Neurogenic differentiation factor 2 (Neurod2) in Mus musculus

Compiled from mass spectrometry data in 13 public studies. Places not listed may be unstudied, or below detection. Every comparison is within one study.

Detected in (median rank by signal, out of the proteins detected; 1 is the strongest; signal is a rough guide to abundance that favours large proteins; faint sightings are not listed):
embryonic cerebral cortex — rank 2900 of 5300 (1 study)
cortical neurons — rank 3500 of 7000 (2 studies, 2100 to 5000)
cerebellum — rank 3700 of 6600 (3 studies, 3700 to 4800)
neocortex — rank 3300 of 5100 (1 study)
hippocampus — rank 3900 of 6600 (2 studies, 3500 to 4300)
primary neurons — rank 5000 of 9200 (1 study)
hippocampal neurons — rank 5400 of 8000 (1 study)

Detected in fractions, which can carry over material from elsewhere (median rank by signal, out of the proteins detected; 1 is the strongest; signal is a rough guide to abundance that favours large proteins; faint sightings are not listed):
brain, pericentric heterochromatin — rank 840 of 2800 (1 study)

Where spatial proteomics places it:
nucleus, including nuclear pore complex — cortical neurons

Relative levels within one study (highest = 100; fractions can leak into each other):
fractions of neural stem cells: nucleus 100, whole 22, cytosol 8

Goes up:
E15.5 vs E14 [neocortex lysate of CD-1 mice]: 2.7× (n=3)

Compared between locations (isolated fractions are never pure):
cerebellum vs frontal cortex [Mus musculus]: 3× higher (n=8)
nucleus vs whole cell input [mouse neural stem cells]: 4.7× higher (n=4)
nucleus vs cytosol [mouse neural stem cells]: 13× higher (n=4)

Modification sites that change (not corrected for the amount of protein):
S7 phosphorylation (Q62414): TrkC D240A;D242A knock-in vs wild type [cortex of 4-6 week-old mice]: 1.5× higher (n=4)